# Sigma intracellular receptor 2 (Tmem97) in Mus musculus

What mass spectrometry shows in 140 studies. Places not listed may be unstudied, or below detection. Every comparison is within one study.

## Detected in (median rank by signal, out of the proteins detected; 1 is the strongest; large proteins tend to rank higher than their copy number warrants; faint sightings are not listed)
pancreas	no. 200 of 7000 (3 studies, 170 to 1300)
hematopoietic progenitor cells	no. 950 of 6600 (1 study)
round spermatids	no. 1200 of 6100 (2 studies, 300 to 2000)
intestinal organoids	no. 1300 of 5300 (2 studies, 1200 to 1300)
MII oocytes	no. 1800 of 5200 (2 studies, 630 to 2900)
BV-2 cells	no. 2000 of 6200 (3 studies, 340 to 2700)
small intestine	no. 2200 of 6900 (1 study)
liver	no. 2100 of 5700 (41 studies, middle half 1500 to 3000)
primary neurons	no. 2800 of 9200 (1 study)
MIN6 cells	no. 2700 of 8300 (1 study)
cultured microglia	no. 2600 of 7000 (1 study)
hepatocytes	no. 2600 of 7100 (2 studies, 2200 to 3000)
pancreatic islets	no. 2900 of 8400 (3 studies, 2400 to 3100)
LM3 cells	no. 2500 of 5800 (1 study)
small intestine epithelium	no. 2300 of 4900 (1 study)
thymus	no. 3000 of 7900 (2 studies, 1800 to 4100)
γδT17 cells	no. 2700 of 6100 (1 study)
MEF cells	no. 2500 of 5100 (1 study)
jejunum	no. 3100 of 7600 (2 studies, 1700 to 4400)
embryonic fibroblasts	no. 2900 of 6800 (9 studies, middle half 2400 to 3200)
intestine	no. 3200 of 8000 (1 study)
NIH-3T3 cells	no. 3000 of 6800 (3 studies, 2600 to 4000)
testis	no. 2900 of 5900 (3 studies, 670 to 3000)
cytotoxic T cells	no. 3100 of 6400 (4 studies, 2500 to 3400)
pancreatic cancer cells	no. 3400 of 7100 (1 study)
kidney	no. 3400 of 6600 (2 studies, 2900 to 3800)
late 2-cell embryo	no. 3000 of 5200 (2 studies, 2700 to 3300)
colon epithelium (Mus musculus with Citrobacter rodentium)	no. 3300 of 6300 (1 study)
gastruloids	no. 3100 of 5000 (1 study)
stomach	no. 3800 of 7700 (3 studies, 3600 to 4900)
cardiac outflow tract	no. 3500 of 6200 (1 study)
preosteoclasts	no. 3300 of 5600 (1 study)
colon	no. 4200 of 8800 (3 studies, 3400 to 5000)
embryonic stem cells	no. 3300 of 5500 (8 studies, middle half 2800 to 3700)
B16-F10 cells	no. 3900 of 7400 (1 study)
spinal cord stem cell cultures	no. 3300 of 4900 (1 study)
primary myoblasts	no. 3600 of 6000 (1 study)
CD4+ T cells	no. 3900 of 6700 (2 studies, 2400 to 5500)
intestinal epithelial cells	no. 4100 of 7300 (1 study)
CD8+ T cells	no. 4100 of 7100 (6 studies, 2100 to 4900)
hippocampal neurons	no. 4300 of 8000 (1 study)
colon epithelial cells	no. 3800 of 6200 (2 studies, 2600 to 5000)
bone marrow-derived macrophages	no. 3900 of 6300 (3 studies, 2700 to 4200)
spleen	no. 4500 of 8100 (3 studies, 3700 to 4600)
cortical neurons	no. 3900 of 6000 (1 study)
cancer-associated fibroblasts	no. 3800 of 5500 (1 study)
IMG microglial cells	no. 4500 of 7700 (2 studies, 4100 to 4900)
neural progenitor cells	no. 4100 of 6300 (1 study)
hepatoma cells	no. 4900 of 8600 (1 study)
lymph node T cells	no. 4600 of 7000 (1 study)
retina	no. 5100 of 7700 (1 study)
dorsal root ganglion	no. 5000 of 7600 (2 studies, 3300 to 6800)
ML-1 cells	no. 4900 of 7000 (1 study)
T cells	no. 5100 of 7400 (1 study)

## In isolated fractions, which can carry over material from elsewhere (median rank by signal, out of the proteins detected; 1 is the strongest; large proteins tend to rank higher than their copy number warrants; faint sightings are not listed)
testis, extracellular vesicles	no. 60 of 500 (1 study)
pancreas, peptide fraction (molecular weight cut-off filtrate)	no. 120 of 510 (1 study)
bone marrow, membranes	no. 1000 of 8900 (1 study)
liver, membranes	no. 680 of 2400 (1 study)
brain, extracellular vesicles	no. 1000 of 3700 (1 study)

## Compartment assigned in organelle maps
nucleus	liver

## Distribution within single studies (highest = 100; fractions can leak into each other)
liver 100, kidney 17, brain 10
fractions of 4T1 cells: motile vesicles 100, 2800 g pellet 80, blebbisomes 55, large extracellular vesicles 28, down to small extracellular vesicles 5

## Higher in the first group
primary B cells from mouse lymph nodes; activated vs naive: 2.5x (n=3)
CD19+ B cells sorted from lymph nodes of adult C57BL/6 mice; LPS and IL-4 (24 h) vs naive: 3.4x (n=3)
primary CD4+ T cells from mice transduced with an empty vector; CD3/CD28 activation for 24 h vs non-stimulated, empty vector: 1.6x (n=4)
primary CD4+ T cells from mice transduced with an empty vector; CD3/CD28 activation for 48 h vs non-stimulated, empty vector: 1.6x (n=4)
CD8+ T cells from wild-type mice; CD3/CD28 stimulation for 48 h vs not stimulated, Foxk1 knockout: 5.4x (n=4)
mouse embryonic fibroblasts and early iPSC colonies during reprogramming with Yamanaka factors; CYLD-deficient vs wild-type, day 4 of reprogramming: 1.6x (n=3)
mouse E14Tg2a embryonic stem cells; epiblast-like stem cells (72 h) vs 2iL ground state: 1.6x (n=3)
mouse E14Tg2a embryonic stem cells; PD0325901 only (CHIR99021 withdrawn) for 1 day vs 2iL: 1.5x (n=3)
kidney of C57BL/6J mice; 4 weeks vs 1 week of age: 1.7x (n=10)
liver of C57BL/6N-background mice; Apc/Smad4 intestinal cancer cachexia vs wild-type littermates, males: 1.6x (n=2)
liver of BALB/c nude mice; SEKI melanoma xenograft cachexia vs tumour-free controls, females: 1.5x (n=2)
liver of BALB/c nude mice; SEKI melanoma xenograft cachexia vs tumour-free controls, males: 2x (n=2)
ultrapure mitochondria isolated from liver of adult male C57BL/6N mice on a high-fat diet; IMT vs vehicle, both on a high-fat diet: 3.1x (n=3)
liver of mice; liver-specific Lonp1 knockout vs wild type: 1.6x (n=3)
quiescent primary lung fibroblasts from mice, grown to confluence in culture; 450 mOsm/l medium vs 350 mOsm/l control, both at 37 °C: 1.4x (n=2)
mouse embryonic fibroblast (MEF) cells; osmotic stress (sucrose 450 mosm/L, 24 h) vs control medium, both Bpgm knockdown: 1.6x (n=5)
CD11b-positive microglia isolated from cerebrum of mice; APP NL-G-F knock-in vs wild type, 6 months old: 2.9x (n=3)
CD11b-positive microglia isolated from cerebrum of mice; APP NL-G-F knock-in vs wild type, 12 months old: 1.8x (n=3)
NIH 3T3 mouse fibroblasts embedded in 3D collagen type I matrices; anoxia vs normoxia, both in stiff collagen matrix: 2.9x (n=3)
sorted male germ cells from mouse testis; zygotene vs leptotene spermatocytes: 2.6x (n=3)
sorted male germ cells from mouse testis; early diplotene vs late pachytene spermatocytes: 2.2x (n=3)

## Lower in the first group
tibial bone marrow of adult male C57BL/6JCrl mice; adenine-induced chronic kidney disease vs control diet, both vehicle-treated: 2.3x (n=5)
liver of male C57BL/6 mice; CCl4 vs olive oil control: 1.4x (n=3)
liver of mice; advanced NASH (fibrotic) vs normal: 2x (n=8)
liver of adult mice fed a high-fat, high-fructose, high-cholesterol (HFFC) diet; arachidonic acid-rich ARASCO oil diet vs standard HFFC diet, in Faah S268D knock-in mice: 1.5x (n=7)
liver of mice; high-fat diet vs normal chow diet: 2.3x (n=8)
NIH 3T3 mouse fibroblasts embedded in 3D collagen type I matrices; stiff vs soft collagen matrix, both in normoxia: 2.8x (n=3)
testis of six-week-old male C57 mice; NHWD870 (4 mg/kg, 3 weeks) vs untreated: 1.8x (n=3)

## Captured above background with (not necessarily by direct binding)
streptavidin pull-downs of biotin-tetrazine clicked proteins from mouse DC2.4 dendritic cells; 10 µM sterculic acid vs vehicle, no LPS: 2.2x (n=3)

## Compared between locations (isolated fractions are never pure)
extracellular vesicles from mouse 4T1 breast cancer cells; MoVes vs small EVs: 19x higher (n=3)
extracellular vesicles from mouse 4T1 breast cancer cells; MoVes vs large EVs: 2.8x higher (n=3)
Mus musculus nuclear extract; kidney vs liver, ZT4: 6.4x lower (n=3)
Mus musculus nuclear extract; kidney vs liver, ZT7: 18x lower (n=3)
Mus musculus nuclear extract; kidney vs liver, ZT10: 4.3x lower (n=3)
hepatocytes sorted by CD73 and E-cadherin from mouse liver; lobule layer 8 vs lobule layer 1: 4.5x lower (n=5)
Mus musculus; liver vs brain: 10x higher (n=2)
Mus musculus nuclear extract; lung vs liver, ZT7: 7.9x lower (n=3)